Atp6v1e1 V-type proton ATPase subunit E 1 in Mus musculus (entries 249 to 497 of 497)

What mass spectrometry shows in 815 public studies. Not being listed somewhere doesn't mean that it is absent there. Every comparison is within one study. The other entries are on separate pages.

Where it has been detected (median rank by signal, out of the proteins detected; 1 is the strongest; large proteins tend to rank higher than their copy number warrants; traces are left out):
cortical thymic epithelial cells	#1200 of 2900 (1 study)
iKras PDAC cells	#1600 of 5100 (1 study)
full-grown oocytes	#1300 of 3200 (2 studies, 880 to 1600)
colon	#1400 of 3700 (10 studies, middle half 1100 to 1400)
tendon	#1200 of 3000 (2 studies, 1000 to 1400)
heart left ventricle	#1500 of 4600 (4 studies, 920 to 3200)
ML-1 cells	#1900 of 7000 (1 study)
pre-B cells	#1300 of 3100 (1 study)
colon epithelial cells	#1600 of 4700 (5 studies, 1100 to 3400)
astrocytes	#1900 of 6800 (2 studies, 1700 to 2100)
quadriceps muscle	#1300 of 3100 (3 studies, 980 to 2100)
ileum	#1800 of 6100 (1 study)
pancreatic epithelial cells	#1700 of 5400 (1 study)
ovary	#1900 of 6900 (2 studies, 1500 to 2300)
Th17 cells	#1600 of 4600 (2 studies, 1400 to 1700)
cortical projection neurons	#880 of 1400 (1 study)
MPC3 cells	#1200 of 2500 (1 study)
B cells	#1900 of 6800 (2 studies, 1800 to 2000)
small intestine epithelium	#1500 of 4200 (2 studies, 1200 to 1900)
skeletal muscle fibers	#1000 of 1800 (1 study)
trachea	#840 of 1300 (1 study)
left ventricle	#1600 of 4800 (5 studies, 1300 to 2000)
granulosa cells	#1400 of 3200 (1 study)
podocytes	#1800 of 5500 (2 studies, 1200 to 2400)
aortic root	#1200 of 2400 (1 study)
retinal progenitor cells	#1700 of 4700 (1 study)
Ba/F3 cells	#1700 of 4900 (3 studies, 1300 to 1800)
testis	#1900 of 5500 (8 studies, middle half 1300 to 2100)
lymph node T cells	#2100 of 7000 (1 study)
pancreatic cancer organoids	#1800 of 5100 (1 study)
rectus femoris muscle	#1300 of 2700 (1 study)
spleen B cells	#2000 of 5900 (2 studies, 1700 to 2300)
colon epithelium (Mus musculus with Citrobacter rodentium)	#2100 of 6300 (1 study)
right ventricle	#1800 of 4900 (3 studies, 1300 to 2000)
head	#2000 of 5800 (1 study)
cardiac outflow tract	#2100 of 6200 (1 study)
naive CD4+ T cells	#1800 of 4500 (1 study)
CLU177 cells	#1700 of 4100 (1 study)
heart	#1700 of 4100 (27 studies, middle half 1300 to 2300)
mIMCD-3 cells	#2000 of 5100 (2 studies, 1400 to 2500)
MutuDC cells	#2200 of 6400 (1 study)
cardiomyocytes	#2100 of 5800 (2 studies, 1700 to 2500)
liver endothelial cells	#1800 of 4100 (1 study)
TtT/GF cells	#1300 of 2000 (1 study)
tail tendon	#1400 of 2300 (1 study)
mesangial cells	#1700 of 3500 (1 study)
fetal liver HSPCs	#1800 of 3800 (1 study)
aorta	#1800 of 3600 (3 studies, 1200 to 2600)
bone marrow pro/pre-B cells	#1900 of 4200 (1 study)
lung adenocarcinoma cells	#2200 of 5500 (1 study)
gastrocnemius muscle	#1900 of 4100 (3 studies, 1100 to 2000)
cecum	#1900 of 4200 (1 study)
RIL-175 cells	#1300 of 1900 (1 study)
superior mesenteric artery	#1500 of 2400 (1 study)
preMegE bone marrow progenitors	#2100 of 4200 (1 study)
T-cell blasts	#2100 of 4100 (1 study)
naive CD8+ T cells	#2300 of 4700 (2 studies, 1900 to 2600)
mini-oocytes	#2600 of 6000 (1 study)
muscle satellite cells	#1700 of 2700 (1 study)
Pfa1 cells	#2100 of 4100 (1 study)
heart infarct border zone	#1800 of 2900 (1 study)
tibialis anterior muscle	#1900 of 3000 (1 study)
spinal cord neural stem cells	#2500 of 5400 (1 study)
T cells	#2700 of 6100 (3 studies, 1800 to 3300)
cerebrospinal fluid	#1800 of 2800 (1 study)
Pfa1 embryonic fibroblasts	#1800 of 2800 (1 study)
activated CD4+ T cells	#2500 of 4800 (1 study)
preCFU-E bone marrow progenitors	#2400 of 4400 (1 study)
Th2 cells	#3100 of 7200 (2 studies, 2100 to 4100)
muscle stem cells	#2900 of 5900 (2 studies)
spleen T cells	#2300 of 3300 (1 study)
lineage-negative bone marrow cells	#2700 of 4000 (1 study)

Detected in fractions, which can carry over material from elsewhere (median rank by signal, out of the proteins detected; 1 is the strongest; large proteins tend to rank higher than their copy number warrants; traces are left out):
kidney, nuclear extract	#71 of 7200 (1 study)
cortical neuron neurites, neurites	#57 of 4500 (1 study)
hippocampus, synaptic membranes	#53 of 2900 (1 study)
hippocampus, P2 membrane fraction	#53 of 2900 (1 study)
cortical neuron soma, soma	#79 of 5800 (1 study)
RAW264.7 cells, phagosomes	#60 of 2800 (1 study)
hippocampus, cytosol	#120 of 7800 (1 study)
cerebral cortex, cytosol	#130 of 8200 (1 study)
brain, synaptoneurosomes	#100 of 4300 (1 study)
spinal cord, insoluble fraction	#100 of 3800 (1 study)
brain, synaptosomes	#75 of 1800 (1 study)
brain, synaptic vesicles	#99 of 3100 (1 study)
bone marrow-derived macrophages, phagosomes	#82 of 2100 (1 study)
prefrontal cortex, synaptic membranes	#100 of 3100 (1 study)
hippocampus, plaque penumbra 2	#38 of 440 (1 study)
striatum, synaptosomes	#120 of 4300 (2 studies, 100 to 140)
cerebral cortex, synaptic fraction	#76 of 1700 (1 study)
cerebral cortex, synaptosomes	#150 of 6400 (2 studies, 140 to 160)
inferior colliculus, synaptosome-enriched P2 fraction	#130 of 4700 (1 study)
striatum synaptosomes, synaptosomes	#100 of 2500 (1 study)
bone marrow-derived dendritic cells, phagosomes	#100 of 2300 (1 study)
hippocampus, synaptosomes	#140 of 3900 (6 studies, 64 to 230)
cerebral cortex, synaptoneurosomes	#180 of 5500 (2 studies, 160 to 200)
cerebellum, synaptic membranes	#130 of 3000 (1 study)
hippocampus, plaque penumbra 1	#47 of 360 (1 study)
hippocampus, senile plaques	#43 of 250 (1 study)
retina, membranes	#180 of 4200 (1 study)
synaptosomes	#140 of 2300 (2 studies, 120 to 150)
hippocampus, soluble fraction	#110 of 1500 (1 study)
striatum, synaptic membranes	#160 of 2700 (2 studies, 150 to 170)
kidney, integral membranes	#140 of 1700 (1 study)
hippocampus, FACS-sorted mossy fiber synaptosomes	#170 of 2400 (1 study)
striatum, crude synaptosomes	#110 of 830 (1 study)
brain, extracellular vesicles	#190 of 2100 (3 studies, 80 to 260)
brain, membranes	#250 of 3700 (4 studies, 140 to 740)
cortical cultures, culture medium (Mus musculus with Human alphaherpesvirus 1)	#220 of 2600 (1 study)
brain, amyloid plaques	#110 of 610 (1 study)
striatum, synaptic mitochondria	#150 of 1000 (1 study)
MH-S cells, extracellular vesicles	#320 of 4300 (1 study)
brain, myelin	#120 of 600 (4 studies, 84 to 480)
cerebellar neurons, axons	#170 of 1100 (1 study)
cortical neurons, axons	#170 of 1100 (1 study)
brain, mitochondria	#260 of 2400 (3 studies, 170 to 310)
cortical cultures, culture medium	#280 of 2500 (1 study)
brain and spinal cord, myelin	#370 of 4400 (1 study)
bone marrow, cytoplasm	#490 of 7300 (1 study)
bone marrow, membranes	#590 of 8500 (1 study)
GT1-7 cells, light organelle pellet	#390 of 3500 (1 study)
cerebral cortex, synaptic membranes	#230 of 1100 (1 study)
lung, nuclear extract	#600 of 7400 (1 study)
cortical neurons, membranes	#310 of 1900 (1 study)
forebrain, integral membranes	#320 of 1900 (1 study)
gonadal white adipocytes, culture medium	#600 of 6900 (1 study)
brown adipose tissue, mitochondria	#500 of 4300 (1 study)
bone marrow neutrophils, neutrophil extracellular traps	#530 of 4600 (1 study)
GT1-7 cells, mitochondria	#500 of 3400 (1 study)
bone marrow neutrophils, neutrophil extracellular traps (Mus musculus with SFTS virus)	#550 of 4200 (1 study)
hippocampus, autophagic vesicles	#360 of 1800 (1 study)
brain microvessels, microvascular fragments	#830 of 9100 (1 study)
retina photoreceptor segments, photoreceptor segments	#480 of 3000 (1 study)
iKras PDAC cells, OOPS organic phase	#460 of 2600 (1 study)
B16-F1 cells, extracellular vesicles	#360 of 1500 (1 study)
bone marrow-derived macrophages, culture medium	#330 of 1200 (1 study)
retina outer nuclear layer, outer nuclear layer	#550 of 3200 (1 study)
Neuro-2a cells, soluble fraction	#360 of 1300 (1 study)
small intestinal epithelial cells, membranes	#840 of 6400 (1 study)
hepatic stellate cells, membranes	#670 of 3900 (1 study)
macrophages, ribosomes	#410 of 1400 (1 study)
mesothelial cells, cytosol	#760 of 4200 (1 study)
SCLC cells, extracellular vesicles	#570 of 2300 (1 study)
liver, mitochondria	#550 of 2000 (1 study)
cancer-associated fibroblasts, culture medium	#720 of 3400 (1 study)
liver, post-nuclear supernatant	#800 of 3800 (1 study)
mesothelial cells, membranes	#1000 of 6000 (1 study)
liver, nuclear extract	#1100 of 6500 (1 study)
skeletal muscle, soluble fraction	#780 of 3100 (1 study)
stem cells, chromatin	#960 of 4300 (1 study)
small intestinal epithelial cells, cytosol	#1000 of 4900 (1 study)
embryonic stem cells, nucleus	#1100 of 5400 (2 studies, 970 to 1300)
C2C12 cells, nucleus	#1200 of 5800 (1 study)
dermal microvascular endothelial cells, extracellular vesicles	#900 of 3300 (1 study)
C2C12 cells, cytoplasm	#1300 of 6900 (1 study)
brain, nucleus	#870 of 3100 (1 study)
lung, extracellular vesicles	#960 of 3600 (1 study)
frontal cortex, synaptosomes	#890 of 3000 (1 study)
astrocytes, culture medium	#1000 of 3400 (1 study)
liver, cytoplasm	#1500 of 6600 (1 study)

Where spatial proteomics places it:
cytoplasm	liver

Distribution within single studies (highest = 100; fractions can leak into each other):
brain 100, kidney 58, liver 16
kidney 100, lung 25, spleen 17, thymus 14
cultured microglia 100, BV-2 cells 87, microglia 16
brain 100, kidney 72, liver 27
brain 100, kidney 61, lung 16, bone marrow 14, down to heart 6
dorsal spinal cord 100, sciatic nerve 43, paw skin 30, dorsal root ganglion 29
fractions of neural stem cells: cytosol 100, whole 60, nucleus 22
fractions of 4T1 cells: 2800 g pellet 100, large extracellular vesicles 77, blebbisomes 73, small extracellular vesicles 35, down to motile vesicles 23

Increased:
Lactobacillus reuteri lysate vs untreated, day 8 of differentiation — 3T3-L1 adipocytes differentiated in culture — 1.5-fold (n=4)
trametinib plus nintedanib (3 days) vs untreated — secreted proteins in concentrated culture supernatant of mouse 9091 pancreatic cancer cells — 2-fold (n=3)
trametinib plus nintedanib (7 days) vs untreated — secreted proteins in concentrated culture supernatant of mouse 9091 pancreatic cancer cells — 1.9-fold (n=3)
high-fat diet vs normal chow diet — aorta arch of adult male Ldlr-/- mice — 5.3-fold (n=5)
high-fat diet vs regular chow diet, 3 months — aorta of Ldlr-deficient mice — 2.9-fold (n=4)
high-fat diet vs regular chow diet, 6 months — aorta of Ldlr-deficient mice — 7.1-fold (n=4)
4 weeks vs 1 week of age — brain of C57BL/6J mice — 2.5-fold (n=9)
epithelial Dhps deletion vs floxed control, both infected with Citrobacter rodentium — isolated colonic epithelial cells of mice — 2.1-fold (n=3)
8 weeks high-fat diet vs 8 weeks regular chow — epididymal visceral white adipose tissue of mice — 2.8-fold (n=5)
4 weeks high-fat diet then 4 weeks chow vs 8 weeks regular chow — epididymal visceral white adipose tissue of mice — 2.9-fold (n=5)
medium from Atg7 knockout adipocytes vs medium from wild type adipocytes, both on high-fat diet — medium conditioned for 24 h by gonadal white adipose tissue adipocytes from high-fat-diet-fed mice — 1.6-fold (n=4)
Lrrc58 siRNA A vs scramble siRNA — primary hepatocytes isolated from mouse liver, cultured — 1.8-fold (n=5)
day 4 neutrophils vs day 0 progenitors, control cells — neutrophils differentiated from mouse Hoxb8 cells for 4 days vs mouse Hoxb8 cell-derived progenitors, before differentiation — 4.3-fold (n=3)
Coxiella burnetii infection vs uninfected — extracellular vesicles from J774 mouse macrophage cultures — 1.7-fold
4 weeks vs 1 week of age — kidney of C57BL/6J mice — 2.3-fold (n=10)
DEN-induced tumor vs saline-treated liver — mitochondria isolated from liver of adult C3H/HeJ mice — 8.3-fold (n=8)
DEN-induced tumor vs nontumor tissue of DEN-treated mice — mitochondria isolated from liver of adult C3H/HeJ mice — 11-fold (n=9)
hepatocyte Tsc1 knockout vs wild type — livers of adult female mice after 24 h fasting — 1.4-fold (n=4)
hepatocyte Tsc1 knockout with RagA GTP vs wild type — livers of adult female mice after 24 h fasting — 1.6-fold (n=4)
high-fat diet vs regular chow diet, 3 months — liver of Ldlr-deficient mice — 2.9-fold (n=6)
high-fat diet vs regular chow diet, 6 months — liver of Ldlr-deficient mice — 1.7-fold (n=6)
liver-specific Lonp1 knockout vs wild type — liver of mice — 2.3-fold (n=3)
hepatocyte-specific Atg7 knockout vs control — cytoplasmic fraction of livers from 3-month-old C57BL/6 mice — 1.8-fold
fast food-mimicking diet vs low-fat diet, both at 22 °C for 24 weeks — liver of adult male mice — 1.6-fold (n=6)
IL-4 vs untreated — cultured primary mouse mast cells — 1.5-fold (n=4)
IgE and IL-4 vs untreated — cultured primary mouse mast cells — 1.9-fold (n=4)
IL-4 and IL-33 vs untreated — cultured primary mouse mast cells — 1.6-fold (n=4)
day 21 vs day 7 of osteogenic differentiation — matrix vesicles isolated from extracellular matrix of MC3T3-E1 mouse osteoblast cultures — 1.7-fold (n=3)
APP NL-G-F knock-in vs wild type, 12 months old — CD11b-positive microglia isolated from cerebrum of mice — 1.5-fold (n=3)
E15.5 vs E14 — neocortex lysate of CD-1 mice — 1.6-fold (n=3)
E17 vs E15.5 — polysome fraction from neocortex of CD-1 mice — 1.6-fold (n=3)
postnatal day 15 vs day 10 — oocytes isolated from mouse ovaries — 1.8-fold (n=6)
Pkp2 conditional knockout vs control — right ventricle of mice — 1.9-fold (n=5)
imiquimod with vehicle gel vs vehicle gel only — back skin of adult mice — 1.6-fold (n=6)
cold (5 °C) vs thermoneutral (30 °C), 3 weeks — subcutaneous white adipose tissue of male C57BL/6J mice — 1.5-fold (n=5)
human aromatase overexpression (AROM+) vs wild type — testis of 11-month-old male mice — 1.9-fold (n=3)
high-fat diet vs control diet — visceral white adipose tissue of adult male C57BL/6 mice — 2.2-fold (n=6)

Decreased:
anti-CD40 + IL-4 (40 h) vs naive — B cells purified from lymph nodes of adult C57BL/6 mice — 1.9-fold (n=3)
anti-IgM + anti-CD40 + IL-4 (40 h) vs naive — B cells purified from lymph nodes of adult C57BL/6 mice — 1.5-fold (n=3)
anti-IgM + IL-4 (40 h) vs naive — B cells purified from lymph nodes of adult C57BL/6 mice — 1.9-fold (n=3)
PGN4.9 nanoadjuvant vs no nanoadjuvant, in IL-4-polarised macrophages — bone marrow-derived macrophages from C57BL/6 mice differentiated in culture with M-CSF — 2-fold (n=3)
wild-type C. rodentium-attached cells (6 dpi) vs uninfected — EpCAM+ colonic epithelial cells sorted from distal colon of C57BL/6 mice — 1.4-fold (n=3)
72 h of epiblast-like cell induction vs untreated — mouse embryonic stem cells (E14TG2a) differentiated towards epiblast-like cells — 1.6-fold (n=4)
unilateral ureteral obstruction vs sham operation — kidney of adult mice — 2.8-fold (n=5)
lanifibranor (30 mg/kg, 21 days) vs vehicle — liver of female Lal-/- (lysosomal acid lipase-deficient) mice — 1.5-fold (n=4)
4F mini-oocytes (day 21) vs in vivo fully grown oocytes — oocyte-like cells (mini-oocytes) induced in culture from mouse embryonic stem cells vs fully grown oocytes collected from ovaries of mice — 2-fold (n=3)
8F mini-oocytes (day 21) vs in vivo fully grown oocytes — oocyte-like cells (mini-oocytes) induced in culture from mouse embryonic stem cells vs fully grown oocytes collected from ovaries of mice — 2.7-fold (n=3)
Mycobacterium abscessus infection vs uninfected — microvesicles isolated from culture medium of mouse RAW 264.7 macrophages — quantified only in Uninfected (n=3)

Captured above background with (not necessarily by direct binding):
HA-ATP6V1B2 pull-down vs empty vector control — anti-HA pull-downs from SV40-immortalized mouse embryonic fibroblasts — 22-fold (n=4)
LysoTag lysosome IP vs mock IP, wild-type VPS35 — anti-HA pull-downs from immortalized mouse embryonic fibroblasts — 26-fold (n=6)
LysoTag lysosome IP vs mock IP, VPS35 D620N — anti-HA pull-downs from immortalized mouse embryonic fibroblasts — 25-fold (n=6)
LysoTag lysosome IP vs mock IP — anti-HA pull-downs from homozygous VPS35 D620N knock-in mouse embryonic fibroblasts — 16-fold (n=6)
cilia-targeted BioID2 vs BioID2 alone, both wild type — streptavidin pull-downs from biotin-labelled mouse IMCD3 cells — 2.1-fold (n=6, technical repeats)
LysoTag (L+) lysosome IP vs control (L-) IP — lysosome immunoprecipitates from liver of adult mice — 46-fold (n=3)
TMEM192-3xHA anti-HA LysoIP vs untagged background, cells without human APOE — anti-HA lysosome immunoprecipitates from mouse Neuro-2a neuroblastoma cells — 11-fold (n=3)
TMEM192-3xHA anti-HA LysoIP vs untagged background, cells expressing human APOE3 — anti-HA lysosome immunoprecipitates from mouse Neuro-2a neuroblastoma cells — 13-fold (n=3)
TMEM192-3xHA anti-HA LysoIP vs untagged background, cells expressing human APOE4 — anti-HA lysosome immunoprecipitates from mouse Neuro-2a neuroblastoma cells — 19-fold (n=3)
wild-type Cplx4 peptide pull-down vs SNARE-binding-deficient mutant Cplx4 peptide pull-down — Cplx4 peptide affinity purifications from detergent extracts of adult mouse retina — 2.3-fold (n=6, technical repeats)
APEX2 labeling vs APEX2-negative control — streptavidin pull-downs from striatum of adult mice with APEX2 expressed in dopaminergic neurons — 12-fold (n=4)
APEX2 labeling vs APEX2-negative control — streptavidin pull-downs from ventral midbrain of adult mice with APEX2 expressed in dopaminergic neurons — 4.5-fold (n=4)

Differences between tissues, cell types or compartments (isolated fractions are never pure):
MoVes vs large EVs — extracellular vesicles from mouse 4T1 breast cancer cells — 3.8-fold lower (n=3)
brain capillary fraction vs whole brain lysate — Mus musculus — 3.7-fold lower (n=4)
isolated brain endothelial cells vs full brain tissue — Mus musculus — 7.1-fold lower (n=4)
cerebellum vs hippocampus, males — Mus musculus synaptic membranes — 1.7-fold lower (n=4)
dorsal spinal cord vs dorsal root ganglia — Mus musculus — 3.5-fold higher (n=6)
kidney vs brain — Mus musculus — 1.7-fold lower (n=2)
kidney vs brain — Mus musculus — 1.4-fold lower (n=2)
kidney vs liver, ZT4 — Mus musculus nuclear extract — 16-fold higher (n=3)
kidney vs liver, ZT7 — Mus musculus nuclear extract — 14-fold higher (n=3)
kidney vs liver, ZT10 — Mus musculus nuclear extract — 8-fold higher (n=3)
abscess vs cortex, 4 days post infection — Mus musculus — 2.3-fold lower (n=3)
Lgr5-high cells vs Lgr5-low cells — Mus musculus — 1.5-fold lower (n=12)
liver vs brain — Mus musculus — 6.4-fold lower (n=2)
liver vs brain — Mus musculus — 3.8-fold lower (n=2)
lung vs kidney — Mus musculus — 4.5-fold lower (n=3)
lung vs liver, ZT7 — Mus musculus nuclear extract — 1.9-fold higher (n=3)
nucleus vs whole cell input — mouse neural stem cells — 2.7-fold lower (n=4)
nucleus vs cytosol — mouse neural stem cells — 4.7-fold lower (n=4)
exosomes vs parental cell lysate — Mus musculus T-cell blasts — 3.3-fold higher (n=3)
exosomes vs parental cell lysate — Mus musculus T-cell blasts — 2.3-fold higher (n=3)

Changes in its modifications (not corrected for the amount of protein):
K69 lactylation (P50518): controlled cortical impact vs sham — cortex of mice — 1.9-fold lower (n=5)